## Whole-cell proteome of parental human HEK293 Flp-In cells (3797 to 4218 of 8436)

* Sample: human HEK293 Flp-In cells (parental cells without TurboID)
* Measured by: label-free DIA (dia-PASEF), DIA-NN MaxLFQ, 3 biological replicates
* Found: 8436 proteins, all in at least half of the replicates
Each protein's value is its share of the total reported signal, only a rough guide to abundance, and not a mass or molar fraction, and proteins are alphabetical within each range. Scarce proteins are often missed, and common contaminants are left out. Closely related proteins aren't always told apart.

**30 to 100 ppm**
* ACSL1 – Long-chain-fatty-acid--CoA ligase 1 [P33121]
* ACTMAP – Actin maturation protease [Q5BKX5]
* ACTR6 – Actin-related protein 6 [Q9GZN1]
* AGAP3 – Arf-GAP with GTPase, ANK repeat and PH domain-containing protein 3 [Q96P47]
* AGPAT5 – 1-acyl-sn-glycerol-3-phosphate acyltransferase epsilon [Q9NUQ2]
* AIDA – Axin interactor, dorsalization-associated protein [Q96BJ3]
* AKAP9 – A-kinase anchor protein 9 [Q99996]
* AKT1 – RAC-alpha serine/threonine-protein kinase [P31749]
* ALG6 – Dolichyl pyrophosphate Man9GlcNAc2 alpha-1,3-glucosyltransferase [Q9Y672]
* AMBRA1 – Activating molecule in BECN1-regulated autophagy protein 1 [Q9C0C7]
* AMOT – Angiomotin [Q4VCS5]
* ANGEL2 – Protein angel homolog 2 [Q5VTE6]
* ANK3 – Ankyrin-3 [Q12955]
* ANKRD27 – Ankyrin repeat domain-containing protein 27 [Q96NW4]
* ANKRD28 – Serine/threonine-protein phosphatase 6 regulatory ankyrin repeat subunit A [O15084]
* ANKRD46 – Ankyrin repeat domain-containing protein 46 [Q86W74]
* ANKZF1 – tRNA endonuclease ANKZF1 [Q9H8Y5]
* ARAP1 – Arf-GAP with Rho-GAP domain, ANK repeat and PH domain-containing protein 1 [Q96P48]
* ARFGEF3 – Brefeldin A-inhibited guanine nucleotide-exchange protein 3 [Q5TH69]
* ARFIP2 – Arfaptin-2 [P53365]
* ARHGEF12 – Rho guanine nucleotide exchange factor 12 [Q9NZN5]
* ARHGEF26 – Rho guanine nucleotide exchange factor 26 [Q96DR7]
* ARID3B – AT-rich interactive domain-containing protein 3B [Q8IVW6]
* ARL6 – ADP-ribosylation factor-like protein 6 [Q9H0F7]
* ARMC1 – Armadillo repeat-containing protein 1 [Q9NVT9]
* ASCC2 – Activating signal cointegrator 1 complex subunit 2 [Q9H1I8]
* ASF1B – Histone chaperone ASF1B [Q9NVP2]
* ATL2 – Atlastin-2 [Q8NHH9]
* ATP1A3 – Sodium/potassium-transporting ATPase subunit alpha-3 [P13637]
* ATP7A – Copper-transporting ATPase 1 [Q04656]
* ATPAF2 – ATP synthase mitochondrial F1 complex assembly factor 2 [Q8N5M1]
* AUP1 – Lipid droplet-regulating VLDL assembly factor AUP1 [Q9Y679]
* AURKA – Aurora kinase A [O14965]
* B3GAT3 – Galactosylgalactosylxylosylprotein 3-beta-glucuronosyltransferase 3 [O94766]
* BAK1 – Bcl-2 homologous antagonist/killer [Q16611]
* BCKDHB – 2-oxoisovalerate dehydrogenase subunit beta, mitochondrial [P21953]
* BCL7A – B-cell CLL/lymphoma 7 protein family member A [Q4VC05]
* BCOR – BCL-6 corepressor [Q6W2J9]
* BIRC2 – Baculoviral IAP repeat-containing protein 2 [Q13490]
* BLOC1S1 – Biogenesis of lysosome-related organelles complex 1 subunit 1 [P78537]
* BMI1 – Polycomb complex protein BMI-1 [P35226]
* BOD1L1 – Biorientation of chromosomes in cell division protein 1-like 1 [Q8NFC6]
* BORCS5 – BLOC-1-related complex subunit 5 [Q969J3]
* BRCC3 – Lys-63-specific deubiquitinase BRCC36 [P46736]
* BRD8 – Bromodomain-containing protein 8 [Q9H0E9]
* C11orf68 – UPF0696 protein C11orf68 [Q9H3H3]
* C19orf25 – UPF0449 protein C19orf25 [Q9UFG5]
* C1D – Nuclear nucleic acid-binding protein C1D [Q13901]
* C1orf52 – UPF0690 protein C1orf52 [Q8N6N3]
* CAMSAP3 – Calmodulin-regulated spectrin-associated protein 3 [Q9P1Y5]
* CAND2 – Cullin-associated NEDD8-dissociated protein 2 [O75155]
* CAPN7 – Calpain-7 [Q9Y6W3]
* CAV1 – Caveolin-1 [Q03135]
* CCDC137 – Coiled-coil domain-containing protein 137 [Q6PK04]
* CCDC50 – Coiled-coil domain-containing protein 50 [Q8IVM0]
* CCNB2 – G2/mitotic-specific cyclin-B2 [O95067]
* CD81 – CD81 antigen [P60033]
* CDC25C – M-phase inducer phosphatase 3 [P30307]
* CDKN2AIP – CDKN2A-interacting protein [Q9NXV6]
* CDYL – Chromodomain Y-like protein [Q9Y232]
* CENPM – Centromere protein M [Q9NSP4]
* CENPO – Centromere protein O [Q9BU64]
* CEP41 – Centrosomal protein of 41 kDa [Q9BYV8]
* CERS2 – Ceramide synthase 2 [Q96G23]
* CFAP36 – Cilia- and flagella-associated protein 36 [Q96G28]
* CHAC2 – Glutathione-specific gamma-glutamylcyclotransferase 2 [Q8WUX2]
* CHCHD1 – Small ribosomal subunit protein mS37 [Q96BP2]
* CHD3 – Chromodomain-helicase-DNA-binding protein 3 [Q12873]
* CHLSN – Protein cholesin [Q9BRJ6]
* CHUK – Inhibitor of nuclear factor kappa-B kinase subunit alpha [O15111]
* CIP2A – Protein CIP2A [Q8TCG1]
* CLASP1 – CLIP-associating protein 1 [Q7Z460]
* CLGN – Calmegin [O14967]
* CLSPN – Claspin [Q9HAW4]
* CNOT11 – CCR4-NOT transcription complex subunit 11 [Q9UKZ1]
* CNOT7 – CCR4-NOT transcription complex subunit 7 [Q9UIV1]
* COG8 – Conserved oligomeric Golgi complex subunit 8 [Q96MW5]
* COL6A1 – Collagen alpha-1(VI) chain [P12109]
* COMMD6 – COMM domain-containing protein 6 [Q7Z4G1]
* COMMD8 – COMM domain-containing protein 8 [Q9NX08]
* COQ9 – Ubiquinone biosynthesis protein COQ9, mitochondrial [O75208]
* CORO2A – Coronin-2A [Q92828]
* COX19 – Cytochrome c oxidase assembly protein COX19 [Q49B96]
* CRBN – Protein cereblon [Q96SW2]
* CRLF3 – Cytokine receptor-like factor 3 [Q8IUI8]
* CSNK1D – Casein kinase I isoform delta [P48730]
* CWC22 – Pre-mRNA-splicing factor CWC22 homolog [Q9HCG8]
* DCK – Deoxycytidine kinase [P27707]
* DCTN6 – Dynactin subunit 6 [O00399]
* DDX19B – ATP-dependent RNA helicase DDX19B [Q9UMR2]
* DDX59 – Probable ATP-dependent RNA helicase DDX59 [Q5T1V6]
* DENND11 – DENN domain-containing protein 11 [A4D1U4]
* DHRS7 – Dehydrogenase/reductase SDR family member 7 [Q9Y394]
* DHX8 – ATP-dependent RNA helicase DHX8 [Q14562]
* DIP2B – Disco-interacting protein 2 homolog B [Q9P265]
* DLG1 – Disks large homolog 1 [Q12959]
* DMXL1 – DmX-like protein 1 [Q9Y485]
* EHMT1 – Histone-lysine N-methyltransferase EHMT1 [Q9H9B1]
* ELL – RNA polymerase II elongation factor ELL [P55199]
* EMC8 – ER membrane protein complex subunit 8 [O43402]
* EMC9 – ER membrane protein complex subunit 9 [Q9Y3B6]
* EML3 – Echinoderm microtubule-associated protein-like 3 [Q32P44]
* ENOSF1 – Mitochondrial enolase superfamily member 1 [Q7L5Y1]
* EP300 – Histone acetyltransferase p300 [Q09472]
* EPS8 – Epidermal growth factor receptor kinase substrate 8 [Q12929]
* ERBIN – Erbin [Q96RT1]
* ERCC4 – DNA repair endonuclease XPF [Q92889]
* ERVK3-1 – Endogenous retrovirus group K3 member 1 [B3KNS4]
* EXOC6 – Exocyst complex component 6 [Q8TAG9]
* EXOSC5 – Exosome complex component RRP46 [Q9NQT4]
* EZH2 – Histone-lysine N-methyltransferase EZH2 [Q15910]
* FAM107B – Protein FAM107B [Q9H098]
* FAM120B – Constitutive coactivator of peroxisome proliferator-activated receptor gamma [Q96EK7]
* FAR2 – Fatty acyl-CoA reductase 2 [Q96K12]
* FCHO2 – F-BAR domain only protein 2 [Q0JRZ9]
* FEM1B – Protein fem-1 homolog B [Q9UK73]
* FKBP11 – Peptidyl-prolyl cis-trans isomerase FKBP11 [Q9NYL4]
* FKBPL – FK506-binding protein-like [Q9UIM3]
* FLYWCH2 – FLYWCH family member 2 [Q96CP2]
* FNBP1 – Formin-binding protein 1 [Q96RU3]
* FOXJ3 – Forkhead box protein J3 [Q9UPW0]
* FOXK2 – Forkhead box protein K2 [Q01167]
* GALNT7 – N-acetylgalactosaminyltransferase 7 [Q86SF2]
* GATC – Glutamyl-tRNA(Gln) amidotransferase subunit C, mitochondrial [O43716]
* GGPS1 – Geranylgeranyl pyrophosphate synthase [O95749]
* GLDC – Glycine dehydrogenase (decarboxylating), mitochondrial [P23378]
* GNAQ – Guanine nucleotide-binding protein G(q) subunit alpha [P50148]
* GOLIM4 – Golgi integral membrane protein 4 [O00461]
* GOLPH3L – Golgi phosphoprotein 3-like [Q9H4A5]
* GPSM1 – G-protein-signaling modulator 1 [Q86YR5]
* GPX8 – Probable glutathione peroxidase 8 [Q8TED1]
* GRPEL2 – GrpE protein homolog 2, mitochondrial [Q8TAA5]
* GSS – Glutathione synthetase [P48637]
* GTF3C2 – General transcription factor 3C polypeptide 2 [Q8WUA4]
* GTSE1 – G2 and S phase-expressed protein 1 [Q9NYZ3]
* GXYLT1 – Glucoside xylosyltransferase 1 [Q4G148]
* GYG1 – Glycogenin-1 [P46976]
* HAUS4 – HAUS augmin-like complex subunit 4 [Q9H6D7]
* HAUS6 – HAUS augmin-like complex subunit 6 [Q7Z4H7]
* HEMK2 – Methyltransferase HEMK2 [Q9Y5N5]
* HERC4 – Probable E3 ubiquitin-protein ligase HERC4 [Q5GLZ8]
* HMG20A – High mobility group protein 20A [Q9NP66]
* HOOK1 – Protein Hook homolog 1 [Q9UJC3]
* HPF1 – Histone PARylation factor 1 [Q9NWY4]
* HS2ST1 – Heparan sulfate 2-O-sulfotransferase 1 [Q7LGA3]
* HTATIP2 – Protein HTATIP2 [Q9BUP3]
* IFRD2 – Interferon-related developmental regulator 2 [Q12894]
* IFT22 – Intraflagellar transport protein 22 homolog [Q9H7X7]
* IFT74 – Intraflagellar transport protein 74 homolog [Q96LB3]
* INCENP – Inner centromere protein [Q9NQS7]
* INTS10 – Integrator complex subunit 10 [Q9NVR2]
* INTS3 – Integrator complex subunit 3 [Q68E01]
* INTS4 – Integrator complex subunit 4 [Q96HW7]
* ISCA2 – Iron-sulfur cluster assembly 2 homolog, mitochondrial [Q86U28]
* JPH1 – Junctophilin-1 [Q9HDC5]
* KAT7 – Histone acetyltransferase KAT7 [O95251]
* KATNB1 – Katanin p80 WD40 repeat-containing subunit B1 [Q9BVA0]
* KCTD16 – BTB/POZ domain-containing protein KCTD16 [Q68DU8]
* KCTD9 – BTB/POZ domain-containing protein KCTD9 [Q7L273]
* KHNYN – Protein KHNYN [O15037]
* KIF16B – Kinesin-like protein KIF16B [Q96L93]
* KIF18B – Kinesin-like protein KIF18B [Q86Y91]
* KIF1B – Kinesin-like protein KIF1B [O60333]
* KIF3A – Kinesin-like protein KIF3A [Q9Y496]
* KIN – DNA/RNA-binding protein KIN17 [O60870]
* KLC4 – Kinesin light chain 4 [Q9NSK0]
* KNSTRN – Small kinetochore-associated protein [Q9Y448]
* KPNA5 – Importin subunit alpha-6 [O15131]
* KYAT1 – Kynurenine--oxoglutarate transaminase 1 [Q16773]
* LAMTOR4 – Ragulator complex protein LAMTOR4 [Q0VGL1]
* LEMD3 – Inner nuclear membrane protein Man1 [Q9Y2U8]
* LGALS8 – Galectin-8 [O00214]
* LGALSL – Galectin-related protein [Q3ZCW2]
* LIPA – Lysosomal acid lipase/cholesteryl ester hydrolase [P38571]
* LRRC1 – Leucine-rich repeat-containing protein 1 [Q9BTT6]
* LRRC57 – Leucine-rich repeat-containing protein 57 [Q8N9N7]
* LSG1 – Large subunit GTPase 1 homolog [Q9H089]
* LSM14B – Protein LSM14 homolog B [Q9BX40]
* LUZP1 – Leucine zipper protein 1 [Q86V48]
* LYN – Tyrosine-protein kinase Lyn [P07948]
* MACROD1 – ADP-ribose glycohydrolase MACROD1 [Q9BQ69]
* MALT1 – Mucosa-associated lymphoid tissue lymphoma translocation protein 1 [Q9UDY8]
* MAPK13 – Mitogen-activated protein kinase 13 [O15264]
* MAPT – Microtubule-associated protein tau [P10636]
* MBLAC2 – Acyl-coenzyme A thioesterase MBLAC2 [Q68D91]
* MCCC1 – Methylcrotonoyl-CoA carboxylase subunit alpha, mitochondrial [Q96RQ3]
* MCFD2 – Multiple coagulation factor deficiency protein 2 [Q8NI22]
* MED20 – Mediator of RNA polymerase II transcription subunit 20 [Q9H944]
* METTL13 – eEF1A lysine and N-terminal methyltransferase [Q8N6R0]
* METTL2A – tRNA N(3)-cytidine methyltransferase METTL2A [Q96IZ6]
* MFN2 – Mitofusin-2 [O95140]
* MGA – MAX gene-associated protein [Q8IWI9]
* MICAL3 – [F-actin]-monooxygenase MICAL3 [Q7RTP6]
* MICOS10 – MICOS complex subunit MIC10 [Q5TGZ0]
* MICOS13 – MICOS complex subunit MIC13 [Q5XKP0]
* MITD1 – MIT domain-containing protein 1 [Q8WV92]
* MKLN1 – Muskelin [Q9UL63]
* MKS1 – Tectonic-like complex member MKS1 [Q9NXB0]
* MLLT1 – Protein ENL [Q03111]
* MMGT1 – ER membrane protein complex subunit 5 [Q8N4V1]
* MORC3 – MORC family CW-type zinc finger protein 3 [Q14149]
* MORF4L2 – Mortality factor 4-like protein 2 [Q15014]
* MOSPD2 – Motile sperm domain-containing protein 2 [Q8NHP6]
* MPHOSPH6 – M-phase phosphoprotein 6 [Q99547]
* MRPL27 – Large ribosomal subunit protein bL27m [Q9P0M9]
* MRPL30 – Large ribosomal subunit protein uL30m [Q8TCC3]
* MRPL34 – Large ribosomal subunit protein bL34m [Q9BQ48]
* MRPL42 – Large ribosomal subunit protein mL42 [Q9Y6G3]
* MRPS14 – Small ribosomal subunit protein uS14m [O60783]
* MSL2 – E3 ubiquitin-protein ligase MSL2 [Q9HCI7]
* MSTO1 – Protein misato homolog 1 [Q9BUK6]
* MTFP1 – Mitochondrial fission process protein 1 [Q9UDX5]
* MTFR2 – Mitochondrial fission regulator 2 [Q6P444]
* MTHFS – 5-formyltetrahydrofolate cyclo-ligase [P49914]
* MYO1E – Unconventional myosin-Ie [Q12965]
* MZT1 – Mitotic-spindle organizing protein 1 [Q08AG7]
* NCOR1 – Nuclear receptor corepressor 1 [O75376]
* NCR3LG1 – Natural cytotoxicity triggering receptor 3 ligand 1 [Q68D85]
* NEDD4L – E3 ubiquitin-protein ligase NEDD4-like [Q96PU5]
* NEIL2 – Endonuclease 8-like 2 [Q969S2]
* NEMF – Ribosome quality control complex subunit NEMF [O60524]
* NOL12 – Nucleolar protein 12 [Q9UGY1]
* NOS1AP – Carboxyl-terminal PDZ ligand of neuronal nitric oxide synthase protein [O75052]
* NSUN5 – 28S rRNA (cytosine-C(5))-methyltransferase [Q96P11]
* NSUN6 – tRNA (cytosine(72)-C(5))-methyltransferase NSUN6 [Q8TEA1]
* NT5C3A – Cytosolic 5'-nucleotidase 3A [Q9H0P0]
* NUDT1 – Oxidized purine nucleoside triphosphate hydrolase [P36639]
* NUDT16 – U8 snoRNA-decapping enzyme [Q96DE0]
* NUDT16L1 – Tudor-interacting repair regulator protein [Q9BRJ7]
* NUDT2 – Bis(5'-nucleosyl)-tetraphosphatase [asymmetrical] [P50583]
* NUDT9 – ADP-ribose pyrophosphatase, mitochondrial [Q9BW91]
* OTUD5 – OTU domain-containing protein 5 [Q96G74]
* PAXIP1 – PAX-interacting protein 1 [Q6ZW49]
* PCGF3 – Polycomb group RING finger protein 3 [Q3KNV8]
* PCLAF – PCNA-associated factor [Q15004]
* PCYT1A – Choline-phosphate cytidylyltransferase A [P49585]
* PDCD2 – Programmed cell death protein 2 [Q16342]
* PDE10A – cAMP and cAMP-inhibited cGMP 3',5'-cyclic phosphodiesterase 10A [Q9Y233]
* PDPR – Pyruvate dehydrogenase phosphatase regulatory subunit, mitochondrial [Q8NCN5]
* PECR – Peroxisomal trans-2-enoyl-CoA reductase [Q9BY49]
* PET100 – Protein PET100 homolog, mitochondrial [P0DJ07]
* PEX12 – Peroxisome assembly protein 12 [O00623]
* PEX19 – Peroxisomal biogenesis factor 19 [P40855]
* PFKFB3 – 6-phosphofructo-2-kinase/fructose-2,6-bisphosphatase 3 [Q16875]
* PHF10 – PHD finger protein 10 [Q8WUB8]
* PHF23 – PHD finger protein 23 [Q9BUL5]
* PIBF1 – Progesterone-induced-blocking factor 1 [Q8WXW3]
* PIP4K2C – Phosphatidylinositol 5-phosphate 4-kinase type-2 gamma [Q8TBX8]
* PLBD2 – Putative phospholipase B-like 2 [Q8NHP8]
* PLXNA1 – Plexin-A1 [Q9UIW2]
* PMF1 – Polyamine-modulated factor 1 [Q6P1K2]
* POLB – DNA polymerase beta [P06746]
* POLR2K – DNA-directed RNA polymerases I, II, and III subunit RPABC4 [P53803]
* POLR3E – DNA-directed RNA polymerase III subunit RPC5 [Q9NVU0]
* POLR3G – DNA-directed RNA polymerase III subunit RPC7 [O15318]
* POLR3H – DNA-directed RNA polymerase III subunit RPC8 [Q9Y535]
* POP7 – Ribonuclease P protein subunit p20 [O75817]
* PPIP5K2 – Inositol hexakisphosphate and diphosphoinositol-pentakisphosphate kinase 2 [O43314]
* PPP1R14C – Protein phosphatase 1 regulatory subunit 14C [Q8TAE6]
* PPP2R5E – Serine/threonine-protein phosphatase 2A 56 kDa regulatory subunit epsilon isoform [Q16537]
* PPP3CB – Serine/threonine-protein phosphatase 2B catalytic subunit beta isoform [P16298]
* PRKAA1 – 5'-AMP-activated protein kinase catalytic subunit alpha-1 [Q13131]
* PRKCD – Protein kinase C delta type [Q05655]
* PRKG1 – cGMP-dependent protein kinase 1 [Q13976]
* PROSER2 – Proline and serine-rich protein 2 [Q86WR7]
* PRRC2B – Protein PRRC2B [Q5JSZ5]
* PRXL2A – Peroxiredoxin-like 2A [Q9BRX8]
* PTDSS1 – Phosphatidylserine synthase 1 [P48651]
* PTGFRN – Prostaglandin F2 receptor negative regulator [Q9P2B2]
* PTPRG – Receptor-type tyrosine-protein phosphatase gamma [P23470]
* PTS – 6-pyruvoyl tetrahydrobiopterin synthase [Q03393]
* PUDP – Pseudouridine-5'-phosphatase [Q08623]
* RAB12 – Ras-related protein Rab-12 [Q6IQ22]
* RAB24 – Ras-related protein Rab-24 [Q969Q5]
* RAB27A – Ras-related protein Rab-27A [P51159]
* RAB4B – Ras-related protein Rab-4B [P61018]
* RABEP1 – Rab GTPase-binding effector protein 1 [Q15276]
* RABGEF1 – Rab5 GDP/GTP exchange factor [Q9UJ41]
* RAD1 – Cell cycle checkpoint protein RAD1 [O60671]
* RAD18 – E3 ubiquitin-protein ligase RAD18 [Q9NS91]
* RAD51C – DNA repair protein RAD51 homolog 3 [O43502]
* RALGAPA2 – Ral GTPase-activating protein subunit alpha-2 [Q2PPJ7]
* RAPGEF2 – Rap guanine nucleotide exchange factor 2 [Q9Y4G8]
* RBM41 – RNA-binding protein 41 [Q96IZ5]
* RBM6 – RNA-binding protein 6 [P78332]
* RBMX2 – RNA-binding motif protein, X-linked 2 [Q9Y388]
* RDH14 – Retinol dehydrogenase 14 [Q9HBH5]
* RECQL4 – ATP-dependent DNA helicase Q4 [O94761]
* RECQL5 – ATP-dependent DNA helicase Q5 [O94762]
* REPS1 – RalBP1-associated Eps domain-containing protein 1 [Q96D71]
* RETREG3 – Reticulophagy regulator 3 [Q86VR2]
* RFC1 – Replication factor C subunit 1 [P35251]
* RFK – Riboflavin kinase [Q969G6]
* RHOT1 – Mitochondrial Rho GTPase 1 [Q8IXI2]
* RIC8A – Chaperone Ric-8A [Q9NPQ8]
* RIPOR1 – Rho family-interacting cell polarization regulator 1 [Q6ZS17]
* RMND5A – E3 ubiquitin-protein transferase RMND5A [Q9H871]
* RNASEH2B – Ribonuclease H2 subunit B [Q5TBB1]
* RNF214 – RING finger protein 214 [Q8ND24]
* RNF25 – E3 ubiquitin-protein ligase RNF25 [Q96BH1]
* RNF7 – RING-box protein 2 [Q9UBF6]
* RPAP2 – Putative RNA polymerase II subunit B1 CTD phosphatase RPAP2 [Q8IXW5]
* RPL37 – Large ribosomal subunit protein eL37 [P61927]
* RPS6KA1 – Ribosomal protein S6 kinase alpha-1 [Q15418]
* RPS6KA5 – Ribosomal protein S6 kinase alpha-5 [O75582]
* RRP7A – Ribosomal RNA-processing protein 7 homolog A [Q9Y3A4]
* RTF2 – Replication termination factor 2 [Q9BY42]
* RTN4IP1 – NAD(P)H oxidoreductase RTN4IP1, mitochondrial [Q8WWV3]
* RTTN – Rotatin [Q86VV8]
* RWDD1 – RWD domain-containing protein 1 [Q9H446]
* SAMD4B – Protein Smaug homolog 2 [Q5PRF9]
* SATB1 – DNA-binding protein SATB1 [Q01826]
* SCAF8 – SR-related and CTD-associated factor 8 [Q9UPN6]
* SCLY – Selenocysteine lyase [Q96I15]
* SCYL1 – N-terminal kinase-like protein [Q96KG9]
* SDR39U1 – Epimerase family protein SDR39U1 [Q9NRG7]
* SEPTIN6 – Septin-6 [Q14141]
* SEPTIN8 – Septin-8 [Q92599]
* SHKBP1 – SH3KBP1-binding protein 1 [Q8TBC3]
* SHOC2 – Leucine-rich repeat protein SHOC-2 [Q9UQ13]
* SLC25A15 – Mitochondrial ornithine transporter 1 [Q9Y619]
* SLC29A1 – Equilibrative nucleoside transporter 1 [Q99808]
* SLC30A9 – Proton-coupled zinc antiporter SLC30A9, mitochondrial [Q6PML9]
* SLC33A1 – Acetyl-coenzyme A transporter 1 [O00400]
* SLC35B2 – Adenosine 3'-phospho 5'-phosphosulfate transporter 1 [Q8TB61]
* SLC39A10 – Zinc transporter ZIP10 [Q9ULF5]
* SLC4A7 – Sodium bicarbonate cotransporter 3 [Q9Y6M7]
* SLU7 – Pre-mRNA-splicing factor SLU7 [O95391]
* SLX9 – Ribosome biogenesis protein SLX9 homolog [Q9NSI2]
* SMAD3 – Mothers against decapentaplegic homolog 3 [P84022]
* SMAP2 – Stromal membrane-associated protein 2 [Q8WU79]
* SMG8 – Nonsense-mediated mRNA decay factor SMG8 [Q8ND04]
* SMPD4 – Sphingomyelin phosphodiesterase 4 [Q9NXE4]
* SNTB1 – Beta-1-syntrophin [Q13884]
* SNX17 – Sorting nexin-17 [Q15036]
* SNX18 – Sorting nexin-18 [Q96RF0]
* SPIN1 – Spindlin-1 [Q9Y657]
* SPINDOC – Spindlin interactor and repressor of chromatin-binding protein [Q9BUA3]
* SPOUT1 – 28S rRNA (uridine-N(3))-methyltransferase [Q5T280]
* SPTLC1 – Serine palmitoyltransferase 1 [O15269]
* SRP19 – Signal recognition particle 19 kDa protein [P09132]
* SSNA1 – Microtubule nucleation factor SSNA1 [O43805]
* STOM – Stomatin [P27105]
* STXBP1 – Syntaxin-binding protein 1 [P61764]
* STXBP5 – Syntaxin-binding protein 5 [Q5T5C0]
* SUFU – Suppressor of fused homolog [Q9UMX1]
* SYP – Synaptophysin [P08247]
* TAF10 – Transcription initiation factor TFIID subunit 10 [Q12962]
* TAF6L – TAF6-like RNA polymerase II p300/CBP-associated factor-associated factor 65 kDa subunit 6L [Q9Y6J9]
* TAF8 – Transcription initiation factor TFIID subunit 8 [Q7Z7C8]
* TAF9B – Transcription initiation factor TFIID subunit 9B [Q9HBM6]
* TAMM41 – Phosphatidate cytidylyltransferase, mitochondrial [Q96BW9]
* TAOK1 – Serine/threonine-protein kinase TAO1 [Q7L7X3]
* TAPBP – Tapasin [O15533]
* TARBP1 – tRNA (guanosine(18)-2'-O)-methyltransferase TARBP1 [Q13395]
* TARBP2 – RISC-loading complex subunit TARBP2 [Q15633]
* TBC1D10B – TBC1 domain family member 10B [Q4KMP7]
* TBC1D13 – TBC1 domain family member 13 [Q9NVG8]
* TBC1D23 – TBC1 domain family member 23 [Q9NUY8]
* TBC1D9B – TBC1 domain family member 9B [Q66K14]
* TBK1 – Serine/threonine-protein kinase TBK1 [Q9UHD2]
* TDP2 – Tyrosyl-DNA phosphodiesterase 2 [O95551]
* TDRD3 – Tudor domain-containing protein 3 [Q9H7E2]
* TEFM – Transcription elongation factor, mitochondrial [Q96QE5]
* TFB2M – Dimethyladenosine transferase 2, mitochondrial [Q9H5Q4]
* THOC7 – THO complex subunit 7 [Q6I9Y2]
* TLK2 – Serine/threonine-protein kinase tousled-like 2 [Q86UE8]
* TMED1 – Transmembrane emp24 domain-containing protein 1 [Q13445]
* TMED8 – Protein TMED8 [Q6PL24]
* TMEM126A – Transmembrane protein 126A [Q9H061]
* TMEM41B – Transmembrane protein 41B [Q5BJD5]
* TMEM63A – Mechanosensitive cation channel TMEM63A [O94886]
* TMUB1 – Transmembrane and ubiquitin-like domain-containing protein 1 [Q9BVT8]
* TMX2 – Thioredoxin-related transmembrane protein 2 [Q9Y320]
* TMX4 – Thioredoxin-related transmembrane protein 4 [Q9H1E5]
* TPP1 – Tripeptidyl-peptidase 1 [O14773]
* TRAFD1 – TRAF-type zinc finger domain-containing protein 1 [O14545]
* TRAPPC11 – Trafficking protein particle complex subunit 11 [Q7Z392]
* TRIM65 – E3 ubiquitin-protein ligase TRIM65 [Q6PJ69]
* TSPAN13 – Tetraspanin-13 [O95857]
* TTC27 – Tetratricopeptide repeat protein 27 [Q6P3X3]
* TTC3 – E3 ubiquitin-protein ligase TTC3 [P53804]
* TUBB3 – Tubulin beta-3 chain [Q13509]
* TYSND1 – Peroxisomal leader peptide-processing protease [Q2T9J0]
* UBE4B – Ubiquitin conjugation factor E4 B [O95155]
* UBL7 – Ubiquitin-like protein 7 [Q96S82]
* UBQLN1 – Ubiquilin-1 [Q9UMX0]
* UBR2 – E3 ubiquitin-protein ligase UBR2 [Q8IWV8]
* UNC119B – Protein unc-119 homolog B [A6NIH7]
* UPF2 – Regulator of nonsense transcripts 2 [Q9HAU5]
* USF1 – Upstream stimulatory factor 1 [P22415]
* USP28 – Ubiquitin carboxyl-terminal hydrolase 28 [Q96RU2]
* UXT – Protein UXT [Q9UBK9]
* VAC14 – Protein VAC14 homolog [Q08AM6]
* VAV3 – Guanine nucleotide exchange factor VAV3 [Q9UKW4]
* VPS16 – Vacuolar protein sorting-associated protein 16 homolog [Q9H269]
* VPS26B – Vacuolar protein sorting-associated protein 26B [Q4G0F5]
* VPS28 – Vacuolar protein sorting-associated protein 28 homolog [Q9UK41]
* VPS33A – Vacuolar protein sorting-associated protein 33A [Q96AX1]
* VPS35L – VPS35 endosomal protein-sorting factor-like [Q7Z3J2]
* VPS37B – Vacuolar protein sorting-associated protein 37B [Q9H9H4]
* VPS41 – Vacuolar protein sorting-associated protein 41 homolog [P49754]
* VPS52 – Vacuolar protein sorting-associated protein 52 homolog [Q8N1B4]
* VRK3 – Serine/threonine-protein kinase VRK3 [Q8IV63]
* WARS2 – Tryptophan--tRNA ligase, mitochondrial [Q9UGM6]
* WASHC4 – WASH complex subunit 4 [Q2M389]
* WDR41 – WD repeat-containing protein 41 [Q9HAD4]
* WLS – Protein wntless homolog [Q5T9L3]
* YIPF6 – Protein YIPF6 [Q96EC8]
* YJU2 – Splicing factor YJU2 [Q9BW85]
* YY1 – Transcriptional repressor protein YY1 [P25490]
* ZBTB8OS – Protein archease [Q8IWT0]
* ZC3H13 – Zinc finger CCCH domain-containing protein 13 [Q5T200]
* ZC3H4 – Zinc finger CCCH domain-containing protein 4 [Q9UPT8]
* ZC4H2 – Zinc finger C4H2 domain-containing protein [Q9NQZ6]
* ZFPL1 – Zinc finger protein-like 1 [O95159]
* ZIC2 – Zinc finger protein ZIC 2 [O95409]
* ZMAT2 – Zinc finger matrin-type protein 2 [Q96NC0]
* ZMIZ2 – Zinc finger MIZ domain-containing protein 2 [Q8NF64]
* ZNF330 – Zinc finger protein 330 [Q9Y3S2]
* ZNF768 – Zinc finger protein 768 [Q9H5H4]
* ZNHIT2 – Zinc finger HIT domain-containing protein 2 [Q9UHR6]